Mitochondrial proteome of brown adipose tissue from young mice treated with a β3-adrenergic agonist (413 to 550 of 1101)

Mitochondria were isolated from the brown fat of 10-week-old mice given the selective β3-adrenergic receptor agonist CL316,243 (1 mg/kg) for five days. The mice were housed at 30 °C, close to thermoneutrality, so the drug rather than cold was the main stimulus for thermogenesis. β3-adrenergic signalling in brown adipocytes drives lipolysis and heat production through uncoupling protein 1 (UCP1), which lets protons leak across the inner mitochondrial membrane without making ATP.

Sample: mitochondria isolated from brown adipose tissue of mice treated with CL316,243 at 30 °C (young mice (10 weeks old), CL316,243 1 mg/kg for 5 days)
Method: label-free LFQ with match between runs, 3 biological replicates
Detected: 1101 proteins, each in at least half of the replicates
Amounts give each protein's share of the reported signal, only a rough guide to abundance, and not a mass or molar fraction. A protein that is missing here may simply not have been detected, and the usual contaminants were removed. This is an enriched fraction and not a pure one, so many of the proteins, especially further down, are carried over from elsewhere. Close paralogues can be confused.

Timm13 [P62075]: 96 ppm; Timm10 [P62073]: 96 ppm; Lamtor3 [O88653]: 94 ppm; Tmem65 [Q4VAE3]: 94 ppm; Mrps23 [Q8VE22]: 93 ppm; Acly [Q91V92]: 93 ppm; Apoh [Q01339]: 93 ppm; Aifm2 [Q8BUE4]: 91 ppm; Higd1a [Q9JLR9]: 91 ppm; Mrpl4 [Q9DCU6]: 91 ppm; Tubb4b [P68372]: 90 ppm; Psap [Q61207]: 90 ppm; Suox [Q8R086]: 90 ppm; Cbr1 [P48758]: 87 ppm; Mtnd1 [P03888]: 87 ppm; Myh4 [Q5SX39]: 87 ppm; Fech [P22315]: 86 ppm; Spg7 [Q3ULF4]: 86 ppm; Cspg4 [Q8VHY0]: 86 ppm; Akr7a2 [Q8CG76]: 86 ppm; Maoa [Q64133]: 85 ppm; Acsm3 [Q3UNX5]: 85 ppm; Dhrs7b [Q99J47]: 84 ppm; Scarb2 [O35114]: 84 ppm; Mrpl37 [Q921S7]: 83 ppm.
P4hb [P09103]: 83 ppm; Park7 [Q99LX0]: 81 ppm; Kalrn [A2CG49]: 81 ppm; Tpi1 [P17751]: 81 ppm; Pdk1 [Q8BFP9]: 81 ppm; Msra [Q9D6Y7]: 80 ppm; Calu [O35887]: 80 ppm; Bcs1l [Q9CZP5]: 80 ppm; Cisd3 [B1AR13]: 79 ppm; Esyt1 [Q3U7R1]: 79 ppm; Rab14 [Q91V41]: 78 ppm; Mrpl10 [Q3TBW2]: 77 ppm; Mrpl50 [Q8VDT9]: 77 ppm; Mtx1 [P47802]: 76 ppm; Mrpl28 [Q9D1B9]: 76 ppm; Slc25a10 [Q9QZD8]: 76 ppm; Tln1 [P26039]: 75 ppm; Ethe1 [Q9DCM0]: 75 ppm; Hdhd2 [Q3UGR5]: 74 ppm; Rpn2 [Q9DBG6]: 74 ppm; Rac1/Rac2 [P63001]: 73 ppm; Me3 [Q8BMF3]: 73 ppm; Mpp1 [P70290]: 72 ppm; Ndufaf2 [Q59J78]: 71 ppm; Rpn1 [Q91YQ5]: 71 ppm.
Lrrc59 [Q922Q8]: 71 ppm; Ywhae [P62259]: 71 ppm; Plin4 [O88492]: 70 ppm; Atad1 [Q9D5T0]: 69 ppm; Oxnad1 [Q8VE38]: 69 ppm; Tmem11 [Q8BK08]: 69 ppm; Prkar2b [P31324]: 68 ppm; Lamtor1 [Q9CQ22]: 68 ppm; Rab1b [Q9D1G1]: 68 ppm; Mpz [P27573]: 68 ppm, found in 2 of 3; Mrps34 [Q9JIK9]: 67 ppm; Dglucy [Q8BH86]: 67 ppm; Timm8a1 [Q9WVA2]: 66 ppm; Nlrx1 [Q3TL44]: 66 ppm; Abcd2 [Q61285]: 64 ppm; Eef1d [P57776]: 64 ppm; Rhot1 [Q8BG51]: 64 ppm; Ehd1 [Q9WVK4]: 64 ppm; Nadk2 [Q8C5H8]: 64 ppm; Gk [Q64516]: 63 ppm; Mcu [Q3UMR5]: 63 ppm; Tomm20 [Q9DCC8]: 63 ppm; Steap4 [Q923B6]: 63 ppm; Rplp1 [P47955]: 63 ppm; Hdhd3 [Q9CYW4]: 62 ppm.
Slirp [Q9D8T7]: 62 ppm; Tomm22 [Q9CPQ3]: 62 ppm; Mavs [Q8VCF0]: 62 ppm; Lamtor5 [Q9D1L9]: 62 ppm; Pnpt1 [Q8K1R3]: 61 ppm; Mcur1 [Q9CXD6]: 61 ppm; Nudt13 [Q8JZU0]: 61 ppm; Prdx4 [O08807]: 60 ppm; Sdhd [Q9CXV1]: 60 ppm; Hmgb1 [P63158]: 60 ppm; Hyou1 [Q9JKR6]: 60 ppm; Pcyox1 [Q9CQF9]: 59 ppm; Trarg1 [Q8C838]: 59 ppm; Ppib [P24369]: 59 ppm; Tpp1 [O89023]: 58 ppm; Alas1 [Q8VC19]: 58 ppm; Fmo1 [P50285]: 57 ppm; Uba52/Rps27a/Ubb/… [P62984]: 56 ppm; H2-D1/H2-L [P01899]: 56 ppm; Bcap31 [Q61335]: 56 ppm; Amacr [O09174]: 56 ppm; H1-0 [P10922]: 55 ppm; Bola3 [Q8CEI1]: 55 ppm; Myl6 [Q60605]: 55 ppm; Fundc2 [Q9D6K8]: 55 ppm.
Gfm2 [Q8R2Q4]: 55 ppm; Mrpl27 [Q99N92]: 55 ppm; Ppt1 [O88531]: 54 ppm; Bckdk [O55028]: 54 ppm; Fdxr [Q61578]: 54 ppm; Col6a1 [Q04857]: 53 ppm; Gstz1 [Q9WVL0]: 53 ppm; Gna11 [P21278]: 53 ppm; Abcb10 [Q9JI39]: 53 ppm; Iba57 [Q8CAK1]: 52 ppm; Ywhag [P61982]: 52 ppm; Prodh [Q9WU79]: 52 ppm; Cox7a2l [Q61387]: 52 ppm; Mrps6 [P58064]: 52 ppm; Ighm [P01872]: 51 ppm; Gnai2 [P08752]: 51 ppm; Adck1 [Q9D0L4]: 51 ppm; Slc16a1 [P53986]: 51 ppm; Hspg2 [Q05793]: 51 ppm; Sco1 [Q5SUC9]: 51 ppm; Mrps30 [Q9D0G0]: 50 ppm; Slc1a5 [P51912]: 50 ppm; H2az2/H2az1 [Q3THW5]: 50 ppm; Rab11b/Rab11a [P46638]: 49 ppm; Rab5c [P35278]: 49 ppm.
Mrpl15 [Q9CPR5]: 49 ppm; Cox20 [Q9D7J4]: 49 ppm; Sco2 [Q8VCL2]: 49 ppm; Eef1b [O70251]: 48 ppm; Itgb6 [Q9Z0T9]: 48 ppm; Actn4 [P57780]: 48 ppm; H1-4 [P43274]: 48 ppm; Echdc2 [Q3TLP5]: 48 ppm; Ppif [Q99KR7]: 48 ppm; Ddost [O54734]: 47 ppm; Uqcc1 [Q9CWU6]: 47 ppm; Pgam1 [Q9DBJ1]: 47 ppm; Atp6v1a [P50516]: 47 ppm.